# C4B63_18g204, 3-hydroxy-3-methylglutaryl coenzyme A reductase, Trypanosoma cruzi [A0A2V2VND1]

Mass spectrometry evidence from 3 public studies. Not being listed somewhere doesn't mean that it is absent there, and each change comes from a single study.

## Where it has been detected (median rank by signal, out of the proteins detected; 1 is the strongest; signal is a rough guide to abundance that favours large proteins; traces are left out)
• cultured cells | no. 370 of 3200 (1 study)
• cultured cells (Trypanosoma cruzi with Rattus norvegicus) | no. 730 of 3100 (1 study)
• trypomastigotes | no. 840 of 2300 (1 study)

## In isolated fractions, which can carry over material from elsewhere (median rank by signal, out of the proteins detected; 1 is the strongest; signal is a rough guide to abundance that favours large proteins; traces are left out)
• cultured cells, soluble fraction | no. 410 of 2000 (1 study)

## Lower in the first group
• metacyclic trypomastigotes vs epimastigotes, in Trypanosoma cruzi Sylvio X10 metacyclic trypomastigotes purified from culture vs Trypanosoma cruzi Sylvio X10 epimastigotes from axenic culture: 1.8× (n=4)
• amastigotes vs epimastigotes, in Trypanosoma cruzi Sylvio X10 amastigotes purified from infected H9-C2 cardiomyocyte cultures vs Trypanosoma cruzi Sylvio X10 epimastigotes from axenic culture: 1.8× (n=4)
• cell-derived trypomastigotes vs epimastigotes, in Trypanosoma cruzi Sylvio X10 cell culture-derived trypomastigotes from infected H9-C2 cardiomyocyte cultures vs Trypanosoma cruzi Sylvio X10 epimastigotes from axenic culture: 2.1× (n=4)